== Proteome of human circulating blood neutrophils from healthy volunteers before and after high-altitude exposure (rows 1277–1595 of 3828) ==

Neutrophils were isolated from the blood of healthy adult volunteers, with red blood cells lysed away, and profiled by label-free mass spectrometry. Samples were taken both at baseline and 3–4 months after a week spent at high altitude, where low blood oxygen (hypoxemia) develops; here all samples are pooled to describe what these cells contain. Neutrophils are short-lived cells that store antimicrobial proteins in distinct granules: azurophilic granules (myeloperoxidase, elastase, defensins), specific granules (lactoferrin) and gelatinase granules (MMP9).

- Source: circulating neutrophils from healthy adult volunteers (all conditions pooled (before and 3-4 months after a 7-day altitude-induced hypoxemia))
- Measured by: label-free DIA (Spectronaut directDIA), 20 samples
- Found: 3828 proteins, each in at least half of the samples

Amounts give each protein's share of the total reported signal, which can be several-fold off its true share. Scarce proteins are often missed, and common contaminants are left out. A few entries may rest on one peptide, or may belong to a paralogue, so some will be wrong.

1277. ELAVL1 (ELAV-like protein 1) [Q15717]: 29 ppm
1278. STAT1 (Signal transducer and activator of transcription 1-alpha/beta) [P42224]: 29 ppm
1279. RAB4B (Ras-related protein Rab-4B) [P61018]: 29 ppm
1280. SWAP70 (Switch-associated protein 70) [Q9UH65]: 29 ppm
1281. IL18 (Interleukin-18) [Q14116]: 29 ppm
1282. RAB33B (Ras-related protein Rab-33B) [Q9H082]: 29 ppm
1283. ABHD14B (Putative protein-lysine deacylase ABHD14B) [Q96IU4]: 29 ppm
1284. STT3B (Dolichyl-diphosphooligosaccharide--protein glycosyltransferase subunit STT3B) [Q8TCJ2]: 29 ppm
1285. SNX5 (Sorting nexin-5) [Q9Y5X3]: 29 ppm
1286. SNU13 (NHP2-like protein 1) [P55769]: 29 ppm
1287. ATP6AP1 (V-type proton ATPase subunit S1) [Q15904]: 29 ppm
1288. RPL26 (Large ribosomal subunit protein uL24) [P61254]: 29 ppm
1289. GSDMD (Gasdermin-D) [P57764]: 28 ppm
1290. MYDGF (Myeloid-derived growth factor) [Q969H8]: 28 ppm
1291. CAPRIN1 (Caprin-1) [Q14444]: 28 ppm
1292. PSMD9 (26S proteasome non-ATPase regulatory subunit 9) [O00233]: 28 ppm
1293. ALDH4A1 (Delta-1-pyrroline-5-carboxylate dehydrogenase, mitochondrial) [P30038]: 28 ppm
1294. THYN1 (Thymocyte nuclear protein 1) [Q9P016]: 28 ppm
1295. TMED5 (Transmembrane emp24 domain-containing protein 5) [Q9Y3A6]: 28 ppm
1296. RPL6 (Large ribosomal subunit protein eL6) [Q02878]: 28 ppm
1297. BAX (Apoptosis regulator BAX) [Q07812]: 28 ppm
1298. PSTPIP2 (Proline-serine-threonine phosphatase-interacting protein 2) [Q9H939]: 28 ppm
1299. SNRPA (U1 small nuclear ribonucleoprotein A) [P09012]: 28 ppm
1300. RTRAF (RNA transcription, translation and transport factor protein) [Q9Y224]: 28 ppm
1301. PLAA (Phospholipase A-2-activating protein) [Q9Y263]: 28 ppm
1302. PTBP3 (Polypyrimidine tract-binding protein 3) [O95758]: 28 ppm
1303. VPS52 (Vacuolar protein sorting-associated protein 52 homolog) [Q8N1B4]: 28 ppm
1304. BUB3 (Mitotic checkpoint protein BUB3) [O43684]: 28 ppm
1305. MEFV (Pyrin) [O15553]: 28 ppm
1306. CBFB (Core-binding factor subunit beta) [Q13951]: 28 ppm
1307. TM9SF2 (Transmembrane 9 superfamily member 2) [Q99805]: 28 ppm
1308. MGLL (Monoglyceride lipase) [Q99685]: 28 ppm
1309. H3C15 (Histone H3.2) [Q71DI3]: 27 ppm
1310. STX3 (Syntaxin-3) [Q13277]: 27 ppm
1311. MTA2 (Metastasis-associated protein MTA2) [O94776]: 27 ppm
1312. STAT6 (Signal transducer and activator of transcription 6) [P42226]: 27 ppm
1313. SF3A1 (Splicing factor 3A subunit 1) [Q15459]: 27 ppm
1314. PRKAR2A (cAMP-dependent protein kinase type II-alpha regulatory subunit) [P13861]: 27 ppm
1315. COPE (Coatomer subunit epsilon) [O14579]: 27 ppm
1316. TIMP2 (Metalloproteinase inhibitor 2) [P16035]: 27 ppm
1317. NAP1L4 (Nucleosome assembly protein 1-like 4) [Q99733]: 27 ppm
1318. MAGOHB (Protein mago nashi homolog 2) [Q96A72]: 27 ppm
1319. EIF3E (Eukaryotic translation initiation factor 3 subunit E) [P60228]: 27 ppm
1320. SH3GLB2 (Endophilin-B2) [Q9NR46]: 27 ppm
1321. CUL3 (Cullin-3) [Q13618]: 27 ppm
1322. PIP4K2A (Phosphatidylinositol 5-phosphate 4-kinase type-2 alpha) [P48426]: 27 ppm
1323. AARS1 (Alanine--tRNA ligase, cytoplasmic) [P49588]: 27 ppm
1324. CHP1 (Calcineurin B homologous protein 1) [Q99653]: 27 ppm
1325. PECR (Peroxisomal trans-2-enoyl-CoA reductase) [Q9BY49]: 27 ppm
1326. OGDH (2-oxoglutarate dehydrogenase complex component E1) [Q02218]: 27 ppm
1327. CD101 (Immunoglobulin superfamily member 2) [Q93033]: 27 ppm
1328. CCAR2 (Cell cycle and apoptosis regulator protein 2) [Q8N163]: 27 ppm
1329. MCTS1 (Malignant T-cell-amplified sequence 1) [Q9ULC4]: 27 ppm
1330. PLD1 (Phospholipase D1) [Q13393]: 27 ppm
1331. SF3A3 (Splicing factor 3A subunit 3) [Q12874]: 26 ppm
1332. SNX1 (Sorting nexin-1) [Q13596]: 26 ppm
1333. EIF2S2 (Eukaryotic translation initiation factor 2 subunit 2) [P20042]: 26 ppm
1334. CNP (2',3'-cyclic-nucleotide 3'-phosphodiesterase) [P09543]: 26 ppm
1335. SNRPE (Small nuclear ribonucleoprotein E) [P62304]: 26 ppm
1336. HNRNPH2 (Heterogeneous nuclear ribonucleoprotein H2) [P55795]: 26 ppm
1337. HOOK3 (Protein Hook homolog 3) [Q86VS8]: 26 ppm
1338. RPL30 (Large ribosomal subunit protein eL30) [P62888]: 26 ppm
1339. MECP2 (Methyl-CpG-binding protein 2) [P51608]: 26 ppm
1340. ACTR1B (Beta-centractin) [P42025]: 26 ppm
1341. MOB3A (MOB kinase activator 3A) [Q96BX8]: 26 ppm
1342. CSRP1 (Cysteine and glycine-rich protein 1) [P21291]: 26 ppm
1343. HMGA1 (High mobility group protein HMG-I/HMG-Y) [P17096]: 26 ppm
1344. CD55 (Complement decay-accelerating factor) [P08174]: 26 ppm
1345. SRPRB (Signal recognition particle receptor subunit beta) [Q9Y5M8]: 26 ppm
1346. SNX18 (Sorting nexin-18) [Q96RF0]: 26 ppm
1347. TMEM63A (Mechanosensitive cation channel TMEM63A) [O94886]: 26 ppm
1348. SORD (Sorbitol dehydrogenase) [Q00796]: 26 ppm
1349. PHKB (Phosphorylase b kinase regulatory subunit beta) [Q93100]: 26 ppm
1350. RABL6 (Rab-like protein 6) [Q3YEC7]: 26 ppm
1351. ENPP4 (Bis(5'-adenosyl)-triphosphatase ENPP4) [Q9Y6X5]: 26 ppm
1352. EIF4H (Eukaryotic translation initiation factor 4H) [Q15056]: 26 ppm
1353. LPGAT1 (Acyl-CoA:lysophosphatidylglycerol acyltransferase 1) [Q92604]: 26 ppm
1354. ATP11A (Phospholipid-transporting ATPase IH) [P98196]: 26 ppm
1355. CYB5R1 (NADH-cytochrome b5 reductase 1) [Q9UHQ9]: 25 ppm
1356. CELF2 (CUGBP Elav-like family member 2) [O95319]: 25 ppm
1357. C11orf54 (Ester hydrolase C11orf54) [Q9H0W9]: 25 ppm
1358. ETFA (Electron transfer flavoprotein subunit alpha, mitochondrial) [P13804]: 25 ppm
1359. EML4 (Echinoderm microtubule-associated protein-like 4) [Q9HC35]: 25 ppm
1360. DYNC1I2 (Cytoplasmic dynein 1 intermediate chain 2) [Q13409]: 25 ppm
1361. JAML (Junctional adhesion molecule-like) [Q86YT9]: 25 ppm
1362. TRA2B (Transformer-2 protein homolog beta) [P62995]: 25 ppm
1363. CD93 (Complement component C1q receptor) [Q9NPY3]: 25 ppm
1364. UPF1 (Regulator of nonsense transcripts 1) [Q92900]: 25 ppm
1365. FUS (RNA-binding protein FUS) [P35637]: 25 ppm
1366. TNFAIP2 (Tumor necrosis factor alpha-induced protein 2) [Q03169]: 25 ppm
1367. GATD3 (Glutamine amidotransferase-like class 1 domain-containing protein 3, mitochondrial) [P0DPI2]: 25 ppm
1368. CARS1 (Cysteine--tRNA ligase, cytoplasmic) [P49589]: 25 ppm
1369. API5 (Apoptosis inhibitor 5) [Q9BZZ5]: 25 ppm
1370. RPL18A (Large ribosomal subunit protein eL20) [Q02543]: 25 ppm
1371. DNAJC9 (DnaJ homolog subfamily C member 9) [Q8WXX5]: 25 ppm
1372. RPLP2 (Large ribosomal subunit protein P2) [P05387]: 25 ppm
1373. DEFA3 (Neutrophil defensin 3) [P59666]: 25 ppm
1374. PRKAA1 (5'-AMP-activated protein kinase catalytic subunit alpha-1) [Q13131]: 25 ppm
1375. RPL11 (Large ribosomal subunit protein uL5) [P62913]: 25 ppm
1376. EXOC2 (Exocyst complex component 2) [Q96KP1]: 25 ppm
1377. ELOC (Elongin-C) [Q15369]: 25 ppm
1378. TANGO2 (Transport and Golgi organization protein 2 homolog) [Q6ICL3]: 24 ppm
1379. SRSF6 (Serine/arginine-rich splicing factor 6) [Q13247]: 24 ppm
1380. MARK2 (Serine/threonine-protein kinase MARK2) [Q7KZI7]: 24 ppm
1381. SNX6 (Sorting nexin-6) [Q9UNH7]: 24 ppm
1382. RBM8A (RNA-binding protein 8A) [Q9Y5S9]: 24 ppm
1383. GGCT (Gamma-glutamylcyclotransferase) [O75223]: 24 ppm
1384. AP1S2 (AP-1 complex subunit sigma-2) [P56377]: 24 ppm
1385. CLTA (Clathrin light chain A) [P09496]: 24 ppm
1386. CNPY3 (Protein canopy homolog 3) [Q9BT09]: 24 ppm
1387. GLTP (Glycolipid transfer protein) [Q9NZD2]: 24 ppm
1388. MOSPD2 (Motile sperm domain-containing protein 2) [Q8NHP6]: 24 ppm
1389. XPO7 (Exportin-7) [Q9UIA9]: 24 ppm
1390. SUCLG2 (Succinate--CoA ligase [GDP-forming] subunit beta, mitochondrial) [Q96I99]: 24 ppm
1391. RPL34 (Large ribosomal subunit protein eL34) [P49207]: 24 ppm
1392. ANKFY1 (Rabankyrin-5) [Q9P2R3]: 24 ppm
1393. NOP58 (Nucleolar protein 58) [Q9Y2X3]: 24 ppm
1394. ECH1 (Delta(3,5)-Delta(2,4)-dienoyl-CoA isomerase, mitochondrial) [Q13011]: 24 ppm
1395. SAMHD1 (Deoxynucleoside triphosphate triphosphohydrolase SAMHD1) [Q9Y3Z3]: 24 ppm
1396. CERT1 (Ceramide transfer protein) [Q9Y5P4]: 24 ppm
1397. NUCB1 (Nucleobindin-1) [Q02818]: 24 ppm
1398. XPOT (Exportin-T) [O43592]: 24 ppm
1399. NUP50 (Nuclear pore complex protein Nup50) [Q9UKX7]: 24 ppm
1400. CORO1B (Coronin-1B) [Q9BR76]: 24 ppm
1401. SIGLEC9 (Sialic acid-binding Ig-like lectin 9) [Q9Y336]: 24 ppm
1402. DOP1B (Protein DOP1B) [Q9Y3R5]: 24 ppm
1403. LIMD2 (LIM domain-containing protein 2) [Q9BT23]: 24 ppm
1404. PAXX (Protein PAXX) [Q9BUH6]: 24 ppm
1405. NEDD8 (Ubiquitin-like protein NEDD8) [Q15843]: 24 ppm
1406. UBE2M (NEDD8-conjugating enzyme Ubc12) [P61081]: 23 ppm
1407. PCNA (Proliferating cell nuclear antigen) [P12004]: 23 ppm
1408. RASGRP4 (RAS guanyl-releasing protein 4) [Q8TDF6]: 23 ppm
1409. HERC4 (Probable E3 ubiquitin-protein ligase HERC4) [Q5GLZ8]: 23 ppm
1410. ATP6V0C (V-type proton ATPase 16 kDa proteolipid subunit c) [P27449]: 23 ppm
1411. SEC63 (Translocation protein SEC63 homolog) [Q9UGP8]: 23 ppm
1412. HNRNPA0 (Heterogeneous nuclear ribonucleoprotein A0) [Q13151]: 23 ppm
1413. ATP5ME (ATP synthase F(0) complex subunit e, mitochondrial) [P56385]: 23 ppm
1414. DLST (Dihydrolipoyllysine-residue succinyltransferase component of 2-oxoglutarate dehydrogenase complex, mitochondrial) [P36957]: 23 ppm
1415. VSIR (V-type immunoglobulin domain-containing suppressor of T-cell activation) [Q9H7M9]: 23 ppm
1416. PSMD8 (26S proteasome non-ATPase regulatory subunit 8) [P48556]: 23 ppm
1417. ACIN1 (Apoptotic chromatin condensation inducer in the nucleus) [Q9UKV3]: 23 ppm
1418. TBC1D10C (Carabin) [Q8IV04]: 23 ppm
1419. CD53 (Leukocyte surface antigen CD53) [P19397]: 23 ppm
1420. GALK1 (Galactokinase) [P51570]: 23 ppm
1421. WDFY1 (WD repeat and FYVE domain-containing protein 1) [Q8IWB7]: 23 ppm
1422. PRPS2 (Ribose-phosphate pyrophosphokinase 2) [P11908]: 23 ppm
1423. RPL5 (Large ribosomal subunit protein uL18) [P46777]: 23 ppm
1424. RRAGA (Ras-related GTP-binding protein A) [Q7L523]: 23 ppm
1425. NUP93 (Nuclear pore complex protein Nup93) [Q8N1F7]: 23 ppm
1426. RO60 (RNA-binding protein RO60) [P10155]: 23 ppm
1427. RPL17 (Large ribosomal subunit protein uL22) [P18621]: 23 ppm
1428. UQCRFS1 (Cytochrome b-c1 complex subunit Rieske, mitochondrial) [P47985]: 23 ppm
1429. RUFY1 (RUN and FYVE domain-containing protein 1) [Q96T51]: 23 ppm
1430. RPL8 (Large ribosomal subunit protein uL2) [P62917]: 23 ppm
1431. PITPNB (Phosphatidylinositol transfer protein beta isoform) [P48739]: 23 ppm
1432. CYCS (Cytochrome c) [P99999]: 23 ppm
1433. CZIB (CXXC motif containing zinc binding protein) [Q9NWV4]: 23 ppm
1434. CLTB (Clathrin light chain B) [P09497]: 23 ppm
1435. AP3M1 (AP-3 complex subunit mu-1) [Q9Y2T2]: 23 ppm
1436. PGP (Glycerol-3-phosphate phosphatase) [A6NDG6]: 23 ppm
1437. RCC1 (Regulator of chromosome condensation) [P18754]: 23 ppm
1438. ATP2B4 (Plasma membrane calcium-transporting ATPase 4) [P23634]: 23 ppm
1439. DTYMK (Thymidylate kinase) [P23919]: 22 ppm
1440. PDLIM2 (PDZ and LIM domain protein 2) [Q96JY6]: 22 ppm
1441. EPHX1 (Epoxide hydrolase 1) [P07099]: 22 ppm
1442. PIGK (GPI-anchor transamidase) [Q92643]: 22 ppm
1443. MLEC (Malectin) [Q14165]: 22 ppm
1444. CMPK1 (UMP-CMP kinase) [P30085]: 22 ppm
1445. STT3A (Dolichyl-diphosphooligosaccharide--protein glycosyltransferase subunit STT3A) [P46977]: 22 ppm
1446. TRIP12 (E3 ubiquitin-protein ligase TRIP12) [Q14669]: 22 ppm
1447. ERLIN1 (Erlin-1) [O75477]: 22 ppm
1448. BROX (BRO1 domain-containing protein BROX) [Q5VW32]: 22 ppm
1449. UCHL3 (Ubiquitin carboxyl-terminal hydrolase isozyme L3) [P15374]: 22 ppm
1450. MAP2K2 (Dual specificity mitogen-activated protein kinase kinase 2) [P36507]: 22 ppm
1451. CASP3 (Caspase-3) [P42574]: 22 ppm
1452. ATP5MG (ATP synthase F(0) complex subunit g, mitochondrial) [O75964]: 22 ppm
1453. ATP5PB (ATP synthase peripheral stalk subunit b, mitochondrial) [P24539]: 22 ppm
1454. FKBP2 (Peptidyl-prolyl cis-trans isomerase FKBP2) [P26885]: 22 ppm
1455. AIFM1 (Apoptosis-inducing factor 1, mitochondrial) [O95831]: 22 ppm
1456. SERBP1 (SERPINE1 mRNA-binding protein 1) [Q8NC51]: 22 ppm
1457. NMT1 (Glycylpeptide N-tetradecanoyltransferase 1) [P30419]: 22 ppm
1458. PIK3AP1 (Phosphoinositide 3-kinase adapter protein 1) [Q6ZUJ8]: 22 ppm
1459. SUCLA2 (Succinate--CoA ligase [ADP-forming] subunit beta, mitochondrial) [Q9P2R7]: 22 ppm
1460. TIPRL (TIP41-like protein) [O75663]: 22 ppm
1461. ADGRE3 (Adhesion G protein-coupled receptor E3) [Q9BY15]: 22 ppm
1462. DPYD (Dihydropyrimidine dehydrogenase [NADP(+)]) [Q12882]: 22 ppm
1463. PRPSAP2 (Phosphoribosyl pyrophosphate synthase-associated protein 2) [O60256]: 22 ppm
1464. RPL22 (Large ribosomal subunit protein eL22) [P35268]: 22 ppm
1465. ELOB (Elongin-B) [Q15370]: 22 ppm
1466. TARDBP (TAR DNA-binding protein 43) [Q13148]: 22 ppm
1467. MX1 (Interferon-induced GTP-binding protein Mx1) [P20591]: 22 ppm
1468. RBM39 (RNA-binding protein 39) [Q14498]: 21 ppm
1469. ARF5 (ADP-ribosylation factor 5) [P84085]: 21 ppm
1470. GMPPA (Mannose-1-phosphate guanylyltransferase regulatory subunit alpha) [Q96IJ6]: 21 ppm
1471. COPS4 (COP9 signalosome complex subunit 4) [Q9BT78]: 21 ppm
1472. RPL27 (Large ribosomal subunit protein eL27) [P61353]: 21 ppm
1473. AIMP1 (Aminoacyl tRNA synthase complex-interacting multifunctional protein 1) [Q12904]: 21 ppm
1474. TTR (Transthyretin) [P02766]: 21 ppm
1475. PFKFB4 (6-phosphofructo-2-kinase/fructose-2,6-bisphosphatase 4) [Q16877]: 21 ppm
1476. TAOK3 (Serine/threonine-protein kinase TAO3) [Q9H2K8]: 21 ppm
1477. TMEM33 (Transmembrane protein 33) [P57088]: 21 ppm
1478. KLC1 (Kinesin light chain 1) [Q07866]: 21 ppm
1479. GPSM3 (G-protein-signaling modulator 3) [Q9Y4H4]: 21 ppm
1480. AGO1 (Protein argonaute-1) [Q9UL18]: 21 ppm
1481. OSBPL1A (Oxysterol-binding protein-related protein 1) [Q9BXW6]: 21 ppm
1482. NIT1 (Deaminated glutathione amidase) [Q86X76]: 21 ppm
1483. IFITM3 (Interferon-induced transmembrane protein 3) [Q01628]: 21 ppm
1484. GM2A (Ganglioside GM2 activator) [P17900]: 21 ppm
1485. ACSL3 (Fatty acid CoA ligase Acsl3) [O95573]: 21 ppm
1486. DDX46 (Probable ATP-dependent RNA helicase DDX46) [Q7L014]: 21 ppm
1487. LZIC (Protein LZIC) [Q8WZA0]: 21 ppm
1488. DENND3 (DENN domain-containing protein 3) [A2RUS2]: 21 ppm
1489. WDR82 (WD repeat-containing protein 82) [Q6UXN9]: 21 ppm
1490. RAB37 (Ras-related protein Rab-37) [Q96AX2]: 21 ppm
1491. AHCYL1 (S-adenosylhomocysteine hydrolase-like protein 1) [O43865]: 21 ppm
1492. FARSB (Phenylalanine--tRNA ligase beta subunit) [Q9NSD9]: 21 ppm
1493. RBM12 (RNA-binding protein 12) [Q9NTZ6]: 21 ppm
1494. COPZ1 (Coatomer subunit zeta-1) [P61923]: 21 ppm
1495. TSPAN14 (Tetraspanin-14) [Q8NG11]: 21 ppm
1496. HS1BP3 (HCLS1-binding protein 3) [Q53T59]: 21 ppm
1497. TOR1A (Torsin-1A) [O14656]: 20 ppm
1498. PPP3R1 (Calcineurin subunit B type 1) [P63098]: 20 ppm
1499. HDAC1 (Histone deacetylase 1) [Q13547]: 20 ppm
1500. MAPKAPK3 (MAP kinase-activated protein kinase 3) [Q16644]: 20 ppm
1501. EIF4A2 (Eukaryotic initiation factor 4A-II) [Q14240]: 20 ppm
1502. TMED9 (Transmembrane emp24 domain-containing protein 9) [Q9BVK6]: 20 ppm
1503. PRPSAP1 (Phosphoribosyl pyrophosphate synthase-associated protein 1) [Q14558]: 20 ppm
1504. PDHA1 (Pyruvate dehydrogenase E1 component subunit alpha, somatic form, mitochondrial) [P08559]: 20 ppm
1505. SEPTIN2 (Septin-2) [Q15019]: 20 ppm
1506. KPNA4 (Importin subunit alpha-3) [O00629]: 20 ppm
1507. STK38 (Serine/threonine-protein kinase 38) [Q15208]: 20 ppm
1508. MX2 (Interferon-induced GTP-binding protein Mx2) [P20592]: 20 ppm
1509. PEAK3 (Protein PEAK3) [Q6ZS72]: 20 ppm
1510. MTCH2 (Mitochondrial carrier homolog 2) [Q9Y6C9]: 20 ppm
1511. SLCO4C1 (Solute carrier organic anion transporter family member 4C1) [Q6ZQN7]: 20 ppm
1512. BPNT1 (3'(2'),5'-bisphosphate nucleotidase 1) [O95861]: 20 ppm
1513. NUMB (Protein numb homolog) [P49757]: 20 ppm
1514. DKC1 (H/ACA ribonucleoprotein complex subunit DKC1) [O60832]: 20 ppm
1515. DSTN (Destrin) [P60981]: 20 ppm
1516. LRRC47 (Leucine-rich repeat-containing protein 47) [Q8N1G4]: 20 ppm
1517. IFIT3 (Interferon-induced protein with tetratricopeptide repeats 3) [O14879]: 20 ppm
1518. SKP1 (S-phase kinase-associated protein 1) [P63208]: 20 ppm
1519. CIRBP (Cold-inducible RNA-binding protein) [Q14011]: 20 ppm
1520. RPS17 (Small ribosomal subunit protein eS17) [P08708]: 20 ppm
1521. AP1G2 (AP-1 complex subunit gamma-like 2) [O75843]: 20 ppm
1522. YKT6 (Synaptobrevin homolog YKT6) [O15498]: 20 ppm
1523. PABPN1 (Polyadenylate-binding protein 2) [Q86U42]: 20 ppm
1524. FAM120A (Constitutive coactivator of PPAR-gamma-like protein 1) [Q9NZB2]: 20 ppm
1525. VPS33A (Vacuolar protein sorting-associated protein 33A) [Q96AX1]: 20 ppm
1526. DCTN4 (Dynactin subunit 4) [Q9UJW0]: 20 ppm
1527. CTBP1 (C-terminal-binding protein 1) [Q13363]: 20 ppm
1528. LST1 (Leukocyte-specific transcript 1 protein) [O00453]: 20 ppm
1529. BACC1 (BPTF-associated chromatin complex component 1) [Q8IXM2]: 20 ppm
1530. DNAH8 (Dynein axonemal heavy chain 8) [Q96JB1]: 20 ppm
1531. CAMKK2 (Calcium/calmodulin-dependent protein kinase kinase 2) [Q96RR4]: 20 ppm
1532. CSNK2A1 (Casein kinase II subunit alpha) [P68400]: 19 ppm
1533. BORCS6 (BLOC-1-related complex subunit 6) [Q96GS4]: 19 ppm
1534. TICAM2/TMED7 (TIR domain-containing adapter molecule 2) [Q86XR7]: 19 ppm
1535. WBP2 (WW domain-binding protein 2) [Q969T9]: 19 ppm
1536. HDGFL2 (Hepatoma-derived growth factor-related protein 2) [Q7Z4V5]: 19 ppm
1537. RPL13 (Large ribosomal subunit protein eL13) [P26373]: 19 ppm
1538. MAP4K4 (Mitogen-activated protein kinase kinase kinase kinase 4) [O95819]: 19 ppm
1539. VPS35L (VPS35 endosomal protein-sorting factor-like) [Q7Z3J2]: 19 ppm
1540. AKAP13 (A-kinase anchor protein 13) [Q12802]: 19 ppm
1541. APOA1 (Apolipoprotein A-I) [P02647]: 19 ppm
1542. SF1 (Splicing factor 1) [Q15637]: 19 ppm
1543. ARAF (Serine/threonine-protein kinase A-Raf) [P10398]: 19 ppm
1544. SRGN (Serglycin) [P10124]: 19 ppm
1545. LRRC25 (Leucine-rich repeat-containing protein 25) [Q8N386]: 19 ppm
1546. LRRC57 (Leucine-rich repeat-containing protein 57) [Q8N9N7]: 19 ppm
1547. CARHSP1 (Calcium-regulated heat-stable protein 1) [Q9Y2V2]: 19 ppm
1548. DAZAP1 (DAZ-associated protein 1) [Q96EP5]: 19 ppm
1549. GLB1 (Beta-galactosidase) [P16278]: 19 ppm
1550. CHORDC1 (Cysteine and histidine-rich domain-containing protein 1) [Q9UHD1]: 19 ppm
1551. ANXA2 (Annexin A2) [P07355]: 19 ppm
1552. SUCLG1 (Succinate--CoA ligase [ADP/GDP-forming] subunit alpha, mitochondrial) [P53597]: 19 ppm
1553. TMED2 (Transmembrane emp24 domain-containing protein 2) [Q15363]: 19 ppm
1554. ASCC3 (Activating signal cointegrator 1 complex subunit 3) [Q8N3C0]: 19 ppm
1555. LSM2 (U6 snRNA-associated Sm-like protein LSm2) [Q9Y333]: 19 ppm
1556. TBCB (Tubulin-folding cofactor B) [Q99426]: 19 ppm
1557. PTPN23 (Tyrosine-protein phosphatase non-receptor type 23) [Q9H3S7]: 19 ppm
1558. NDUFA4 (Cytochrome c oxidase subunit NDUFA4) [O00483]: 19 ppm
1559. PITPNA (Phosphatidylinositol transfer protein alpha isoform) [Q00169]: 19 ppm
1560. SVIP (Small VCP/p97-interacting protein) [Q8NHG7]: 19 ppm
1561. RPS21 (Small ribosomal subunit protein eS21) [P63220]: 19 ppm
1562. RANBP2 (E3 SUMO-protein ligase RanBP2) [P49792]: 19 ppm
1563. PPP1R3D (Protein phosphatase 1 regulatory subunit 3D) [O95685]: 19 ppm
1564. UFL1 (E3 UFM1-protein ligase 1) [O94874]: 19 ppm
1565. DHCR7 (7-dehydrocholesterol reductase) [Q9UBM7]: 19 ppm
1566. CMPK2 (UMP-CMP kinase 2, mitochondrial) [Q5EBM0]: 18 ppm
1567. FNTA (Protein farnesyltransferase/geranylgeranyltransferase type-1 subunit alpha) [P49354]: 18 ppm
1568. ZNF512 (Zinc finger protein 512) [Q96ME7]: 18 ppm
1569. MLKL (Mixed lineage kinase domain-like protein) [Q8NB16]: 18 ppm
1570. ASH1L (Histone-lysine N-methyltransferase ASH1L) [Q9NR48]: 18 ppm
1571. PRKACA (cAMP-dependent protein kinase catalytic subunit alpha) [P17612]: 18 ppm
1572. CD46 (Membrane cofactor protein) [P15529]: 18 ppm
1573. MTPN (Myotrophin) [P58546]: 18 ppm
1574. FGL2 (Fibroleukin) [Q14314]: 18 ppm
1575. GPX1 (Glutathione peroxidase 1) [P07203]: 18 ppm
1576. LSM8 (U6 snRNA-associated Sm-like protein LSm8) [O95777]: 18 ppm
1577. BTK (Tyrosine-protein kinase BTK) [Q06187]: 18 ppm
1578. TMA7 (Translation machinery-associated protein 7) [Q9Y2S6]: 18 ppm
1579. PPP4C (Serine/threonine-protein phosphatase 4 catalytic subunit) [P60510]: 18 ppm
1580. SNRNP70 (U1 small nuclear ribonucleoprotein 70 kDa) [P08621]: 18 ppm
1581. TAP2 (Antigen peptide transporter 2) [Q03519]: 18 ppm
1582. ECHS1 (Enoyl-CoA hydratase, mitochondrial) [P30084]: 18 ppm
1583. PSMB10 (Proteasome subunit beta type-10) [P40306]: 18 ppm
1584. ARFIP1 (Arfaptin-1) [P53367]: 18 ppm
1585. GAK (Cyclin-G-associated kinase) [O14976]: 18 ppm
1586. LSM6 (U6 snRNA-associated Sm-like protein LSm6) [P62312]: 18 ppm
1587. NHSL2 (NHS-like protein 2) [Q5HYW2]: 18 ppm
1588. PSMB6 (Proteasome subunit beta type-6) [P28072]: 18 ppm
1589. USP47 (Ubiquitin carboxyl-terminal hydrolase 47) [Q96K76]: 18 ppm
1590. CYB5B (Cytochrome b5 type B) [O43169]: 18 ppm
1591. PDHB (Pyruvate dehydrogenase E1 component subunit beta, mitochondrial) [P11177]: 18 ppm
1592. EIF3D (Eukaryotic translation initiation factor 3 subunit D) [O15371]: 18 ppm
1593. LYPLA2 (Acyl-protein thioesterase 2) [O95372]: 18 ppm
1594. H3-3A (Histone H3.3) [P84243]: 18 ppm
1595. SNX12 (Sorting nexin-12) [Q9UMY4]: 18 ppm